Ribosome biogenesis protein NSA2 homolog (Nsa2) in Mus musculus

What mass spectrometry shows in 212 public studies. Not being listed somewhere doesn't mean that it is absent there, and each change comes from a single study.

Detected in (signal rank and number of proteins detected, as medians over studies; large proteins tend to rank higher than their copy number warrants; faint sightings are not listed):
CGR8 cells — rank 730 of 6000 (1 study)
BMA3.1A7 cells — rank 1200 of 5500 (1 study)
pluripotent stem cells — rank 1400 of 7000 (1 study)
J774A.1 cells — rank 1400 of 5900 (1 study)
BV-2 cells — rank 1400 of 6100 (4 studies, 1300 to 2800)
pancreatic cancer organoids — rank 1400 of 5100 (1 study)
CD8+ T cells — rank 1600 of 6700 (12 studies, middle half 1300 to 2200)
embryonic stem cells — rank 1400 of 4900 (22 studies, middle half 1300 to 1600)
Neuro-2a cells — rank 1700 of 6900 (3 studies, 1400 to 1800)
IMG microglial cells — rank 1800 of 7700 (2 studies, 1800 to 1900)
lung adenocarcinoma cells — rank 1600 of 5500 (1 study)
T-cell blasts — rank 1500 of 4100 (1 study)
somites — rank 2100 of 7500 (1 study)
small cell lung cancer cells — rank 1800 of 5700 (1 study)
anterior presomitic mesoderm — rank 2100 of 7500 (1 study)
gastruloids — rank 1800 of 5000 (1 study)
primary myoblasts — rank 1800 of 5000 (2 studies, 1800 to 1900)
posterior presomitic mesoderm — rank 2200 of 7400 (1 study)
ileum — rank 2100 of 6100 (1 study)
E0771 cells — rank 2100 of 6000 (1 study)
kidney medullary cells — rank 1700 of 4200 (1 study)
RAW264.7 cells — rank 1900 of 5100 (4 studies, 620 to 2200)
embryo — rank 2100 of 5700 (1 study)
muscle stem cells — rank 2300 of 6900 (1 study)
cytotoxic T cells — rank 2300 of 6600 (5 studies, 1700 to 2300)
LLC cells — rank 2100 of 5500 (1 study)
RIL-175 cells — rank 1200 of 1900 (1 study)
immortalized bone marrow-derived macrophages — rank 2100 of 5400 (2 studies, 1700 to 2500)
blood progenitor cells — rank 2600 of 8300 (1 study)
immortalized macrophages — rank 2100 of 4900 (1 study)
embryonic fibroblasts — rank 2300 of 6400 (17 studies, middle half 1800 to 2800)
Pfa1 cells — rank 1900 of 4100 (1 study)
MutuDC cells — rank 2400 of 6400 (1 study)
activated B cells — rank 2600 of 7800 (2 studies, 2300 to 3000)
CD4+ T cells — rank 2600 of 7100 (5 studies, 2000 to 3900)
LM3 cells — rank 2400 of 5800 (1 study)
hematopoietic progenitor cells — rank 2500 of 6600 (1 study)
retinal progenitor cells — rank 2200 of 4700 (1 study)
blastocyst — rank 2100 of 4400 (3 studies, 2100 to 2700)
Hepa 1-6 cells — rank 2800 of 7800 (1 study)
N9 microglia — rank 2600 of 6300 (1 study)
head — rank 2500 of 5800 (1 study)
AML12 cells — rank 2500 of 5600 (2 studies, 2200 to 2700)
mammary tumor cells — rank 1700 of 2700 (1 study)
fetal liver HSPCs — rank 2000 of 3800 (1 study)
Pfa1 embryonic fibroblasts — rank 1800 of 2800 (1 study)
distal colon — rank 2600 of 6000 (1 study)
thymus — rank 3000 of 8000 (1 study)
CLU177 cells — rank 2200 of 4100 (1 study)
NIH-3T3 cells — rank 2600 of 5700 (5 studies, 1900 to 2800)
NSC-34 cells — rank 2700 of 6300 (1 study)
MEF cells — rank 2500 of 5100 (1 study)
fibroblasts — rank 2800 of 6400 (2 studies, 2700 to 2900)
microglia — rank 2900 of 7000 (3 studies, 870 to 4100)
neocortex — rank 2500 of 5100 (1 study)
tenocytes — rank 2800 of 6200 (1 study)
naive CD8+ T cells — rank 2500 of 4700 (2 studies, 2000 to 3000)
B16-F10 cells — rank 3100 of 7400 (1 study)
Ba/F3 cells — rank 2600 of 4900 (3 studies, 1700 to 2600)
neuroblastoma tumor — rank 3300 of 8200 (2 studies, 2900 to 3800)
marginal zone B cells — rank 2600 of 4900 (1 study)
splenic marginal zone B cells — rank 2600 of 4900 (1 study)
C2C12 cells — rank 2900 of 6100 (2 studies, 2800 to 2900)
T cells — rank 3000 of 6800 (2 studies, 2200 to 3900)
hepatoma cells — rank 3400 of 8600 (1 study)
proximal colon — rank 2900 of 5900 (1 study)
natural killer cells — rank 2500 of 4600 (2 studies, 2500 to 2600)
mIMCD-3 cells — rank 2700 of 5100 (2 studies, 2400 to 3100)
activated CD4+ T cells — rank 2600 of 4600 (2 studies, 2300 to 3000)
neural stem cells — rank 3000 of 6000 (2 studies, 1800 to 4200)
B16 cells — rank 2900 of 5600 (1 study)
spermatogonia — rank 3000 of 5900 (2 studies, 2100 to 4000)
preCFU-E bone marrow progenitors — rank 2600 of 4400 (1 study)
Hoxb8 progenitor cells — rank 2700 of 4800 (1 study)
spinal cord stem cell cultures — rank 3500 of 7700 (1 study)
macrophages — rank 3000 of 5500 (2 studies, 2400 to 3600)
splenic red pulp macrophages — rank 3300 of 6400 (1 study)
pancreatic epithelial cells — rank 3000 of 5400 (1 study)
lineage-negative bone marrow cells — rank 2700 of 4000 (1 study)
kidney glomerulus — rank 3900 of 8800 (1 study)
Th2 cells — rank 3600 of 7200 (2 studies, 2700 to 4500)
γδT17 cells — rank 3300 of 6100 (1 study)
Th17 cells — rank 3300 of 6000 (1 study)
induced regulatory T cells — rank 2600 of 3800 (1 study)
bEnd.3 cells — rank 3200 of 5600 (1 study)
hepatocytes — rank 3600 of 7100 (2 studies, 3400 to 3900)
mini-oocytes — rank 3400 of 6000 (1 study)
lymph node T cells — rank 3700 of 7000 (1 study)
cultured microglia — rank 3800 of 7000 (1 study)
B cells — rank 3800 of 6800 (2 studies, 3600 to 4000)
colon — rank 4500 of 9400 (2 studies, 3400 to 5600)
glomerulus — rank 4000 of 7400 (2 studies)
spinal cord macrophages — rank 4200 of 8400 (1 study)
colon epithelial cells — rank 3700 of 6200 (2 studies, 2400 to 4900)
ML-1 cells — rank 3900 of 7000 (1 study)
iKras PDAC cells — rank 3400 of 5100 (1 study)
spleen — rank 4400 of 8200 (6 studies, 2600 to 5500)
paw skin — rank 4100 of 6900 (2 studies, 3900 to 4300)
colon epithelium (Mus musculus with Citrobacter rodentium) — rank 3900 of 6300 (1 study)
gonadal white adipocytes — rank 4300 of 7600 (1 study)
cardiac outflow tract — rank 3900 of 6200 (1 study)
intestinal epithelial cells — rank 4200 of 7300 (1 study)
MIN6 cells — rank 4500 of 8300 (1 study)
bone marrow-derived macrophages — rank 3900 of 6200 (5 studies, 2400 to 4500)
MH22a cells — rank 3900 of 6300 (1 study)
pancreas — rank 4600 of 7900 (1 study)
lung — rank 5000 of 8800 (2 studies, 4300 to 5700)
embryo head — rank 4700 of 7400 (1 study)
cortical neurons — rank 4600 of 7000 (2 studies, 3800 to 5400)
liver — rank 5300 of 8600 (4 studies, 2800 to 5800)

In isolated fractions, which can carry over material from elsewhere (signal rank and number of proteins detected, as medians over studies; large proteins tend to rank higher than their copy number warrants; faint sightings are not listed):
embryonic stem cells, nucleus — rank 380 of 6700 (1 study)
pluripotent stem cells, chromatin — rank 340 of 5600 (1 study)
embryonic stem cells, chromatin — rank 440 of 3400 (6 studies, 77 to 900)
C2C12 cells, nucleus — rank 580 of 5800 (1 study)
mesothelial cells, membranes — rank 980 of 6000 (1 study)
epiblast stem cells, chromatin — rank 1100 of 4000 (1 study)
early differentiated embryonic stem cells, chromatin — rank 1200 of 4200 (1 study)
small intestinal epithelial cells, membranes — rank 1500 of 6400 (1 study)

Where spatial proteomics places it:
nucleus, non-chromatin — E14TG2a cells
nucleus — RAW264.7 cells

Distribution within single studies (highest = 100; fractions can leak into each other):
fractions of neural stem cells: nucleus 100, whole 44, cytosol 30

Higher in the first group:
LPS + IL-4 stimulation vs naive [primary B cells from mouse lymph nodes, activated in culture]: 7.7x (n=3)
activated vs naive [primary B cells from mouse lymph nodes]: 3.9x (n=3)
LPS and IL-4 (24 h) vs naive [CD19+ B cells sorted from lymph nodes of adult C57BL/6 mice]: 4x (n=3)
anti-CD40 (40 h) vs naive [B cells purified from lymph nodes of adult C57BL/6 mice]: 1.5x (n=3)
anti-CD40 + IL-4 (40 h) vs naive [B cells purified from lymph nodes of adult C57BL/6 mice]: 2.4x (n=3)
anti-IgM (40 h) vs naive [B cells purified from lymph nodes of adult C57BL/6 mice]: 2.8x (n=3)
anti-IgM + anti-CD40 (40 h) vs naive [B cells purified from lymph nodes of adult C57BL/6 mice]: 3.5x (n=3); this study has 2 more such comparisons
blastocyst vs full-grown oocyte [blastocysts from C57BL/6J female x PWK/PhJ male mice, cultured in vitro from 8-cell embryos vs full-grown oocytes of C57BL/6J female mice]: quantified only in Blastocyst (n=2)
CD3/CD28 activation for 24 h vs non-stimulated, empty vector [primary CD4+ T cells from mice transduced with an empty vector]: 2.2x (n=4)
CD3/CD28 activation for 48 h vs non-stimulated, empty vector [primary CD4+ T cells from mice transduced with an empty vector]: 2.5x (n=4)
CD3/CD28 stimulation for 48 h vs not stimulated, Foxk1 knockout [CD8+ T cells from wild-type mice]: 3.8x (n=4)
wild-type C. rodentium-attached cells (6 dpi) vs uninfected [EpCAM+ colonic epithelial cells sorted from distal colon of C57BL/6 mice]: 1.6x (n=3)
CRM12 C. rodentium-attached cells (6 dpi) vs uninfected [EpCAM+ colonic epithelial cells sorted from distal colon of C57BL/6 mice]: 2x (n=3)
CYLD-deficient vs wild-type, day 3 of reprogramming [mouse embryonic fibroblasts and early iPSC colonies during reprogramming with Yamanaka factors]: 1.5x (n=3)
CYLD-deficient vs wild-type, day 4 of reprogramming [mouse embryonic fibroblasts and early iPSC colonies during reprogramming with Yamanaka factors]: 2.1x (n=3)
CMTR1 conditional knockout (Emx1-Cre) vs wild type [hippocampus of 10-week-old male mice]: 1.3x (n=4)
wild-type Citrobacter rodentium infection vs uninfected [intestinal epithelial cells isolated from the colon of mice]: 2x (n=2)
ischemia-reperfusion injury vs sham, both on methionine-deprived diet [kidney of male mice]: 2.4x (n=3)
hepatocyte Tsc1 knockout with RagA GTP vs wild type [livers of adult female mice after 24 h fasting]: 1.3x (n=4)
liver-specific Lonp1 knockout vs wild type [liver of mice]: 1.9x (n=3)
32 °C vs 37 °C, both in 350 mOsm/l medium [quiescent primary lung fibroblasts from mice, grown to confluence in culture]: 1.4x (n=2)
osmotic stress (sucrose 450 mosm/L, 24 h) vs control medium, both Bpgm knockdown [mouse embryonic fibroblast (MEF) cells]: 1.5x (n=5)
24 h activation with anti-CD3/CD28 vs resting, young mice [naive CD4+ T cells purified from spleens of mice]: 6.8x (n=3)
cycloheximide vs control [mouse NIH/3T3 fibroblasts]: 1.6x (n=4)
imiquimod with vehicle gel vs vehicle gel only [back skin of adult mice]: 1.6x (n=6)
IL-1β and IL-23 (psoriatic) vs IL-7 alone (homeostatic) [in vitro-expanded IL-17-producing γδ T cells from mouse lymph nodes]: 1.7x (n=12)

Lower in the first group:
Myc knockout vs control [splenic follicular B cells from mice, sorted and activated in culture with anti-IgM and IL-4 for 24 h]: 1.7x (n=3)
rapamycin vs no rapamycin, both with anti-IgM + anti-CD40 + IL-4 [primary B cells from mouse lymph nodes, activated in culture]: 1.6x (n=3)
C. rodentium-attached vs non-attached cells, wild-type infection at 6 dpi [EpCAM+ colonic epithelial cells sorted from distal colon of C57BL/6 mice]: 2.4x (n=3)
C. rodentium-attached vs non-attached cells, CRM12 infection at 6 dpi [EpCAM+ colonic epithelial cells sorted from distal colon of C57BL/6 mice]: 1.5x (n=3)
Clpp knockout plus Lonp1 knockdown vs control [immortalized mouse embryonic fibroblasts]: quantified only in control (n=3)
Lonp1 siRNA knockdown vs non-targeting siRNA, both in Clpp knockout cells [immortalized mouse embryonic fibroblasts]: quantified only in CLPP KO (n=3)
2i + LIF medium vs serum + LIF medium [chromatin purified by SPACE from 46C mouse embryonic stem cells]: 1.7x (n=2)
epiblast-like cells (48 h differentiation) vs naive embryonic stem cells, both wild type [epiblast-like cells differentiated for 48 h from mouse J1 embryonic stem cells vs naive mouse J1 embryonic stem cells cultured in 2i/LIF]: 1.7x (n=3)
Ctu1 knockout vs control, both with 50 nM rapamycin [mouse EPP2 pancreatic cancer cells with doxycycline-induced Cas9]: 1.8x (n=5)
Elp3 knockout vs control, both with 50 nM rapamycin [mouse EPP2 pancreatic cancer cells with doxycycline-induced Cas9]: 1.5x (n=5)
50 nM rapamycin (40 h) vs DMSO in Ctu1 knockout cells [mouse EPP2 pancreatic cancer cells with doxycycline-induced Cas9]: 1.5x (n=5)
50 nM rapamycin (40 h) vs DMSO in Elp3 knockout cells [mouse EPP2 pancreatic cancer cells with doxycycline-induced Cas9]: 1.5x (n=5)
differentiated enterocyte-like state (Wnt inhibition with IWP-2) vs crypt-like state (Wnt stimulation with CHIR99021) [mini-gut organoids grown from mouse Lgr5+ intestinal stem cells in Matrigel]: 2.5x (n=3)
differentiated (Wnt inhibition, IWP-2) vs crypt-like (Wnt stimulation, CHIR99021) [mini-gut organoids grown in Matrigel from mouse Lgr5+ intestinal stem cells]: 2.6x (n=3)
4 weeks vs 1 week of age [kidney of C57BL/6J mice]: 1.5x (n=10)
Neisseria OMVs (50 µg/mL, 24 h) vs PBS [mouse macrophages in culture]: 2.4x (n=3)
LPS (100 ng/ml, 24 h) vs untrained [macrophages differentiated in culture from mouse Hoxb8 progenitors with M-CSF]: 1.7x (n=4)
poly(I:C) (10 µg/ml, 24 h) vs untrained [macrophages differentiated in culture from mouse Hoxb8 progenitors with M-CSF]: 2.3x (n=4)
E15.5 vs E14 [neocortex lysate of CD-1 mice]: 2.2x (n=3)
early diplotene vs late pachytene spermatocytes [sorted male germ cells from mouse testis]: 1.9x (n=3)

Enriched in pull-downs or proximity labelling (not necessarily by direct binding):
EU-labelled vs no-EU control, 0 h of NANOG degradation [EU-RNA click-chemistry pull-downs from mouse embryonic stem cells]: 5.6x (n=3)
EU-labelled vs no-EU control, 2 h of NANOG degradation [EU-RNA click-chemistry pull-downs from mouse embryonic stem cells]: 7.8x (n=3)
EU-labelled vs no-EU control, 6 h of NANOG degradation [EU-RNA click-chemistry pull-downs from mouse embryonic stem cells]: 5.3x (n=3)

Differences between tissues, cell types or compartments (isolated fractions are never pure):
nucleus vs whole cell input [mouse neural stem cells]: 2.1x higher (n=4)
nucleus vs cytosol [mouse neural stem cells]: 3x higher (n=4)
pDC vs cDC1 [Mus musculus]: 2.8x lower (n=4)
preCFU-E vs preMegE, both wild type [Mus musculus]: 1.7x higher (n=3)
exosomes vs parental cell lysate [Mus musculus T-cell blasts]: 22x lower (n=3)
TIS vs parental cell lysate [Mus musculus T-cell blasts]: 8.3x lower (n=3)
exosomes vs parental cell lysate [Mus musculus T-cell blasts]: 2.8x lower (n=3)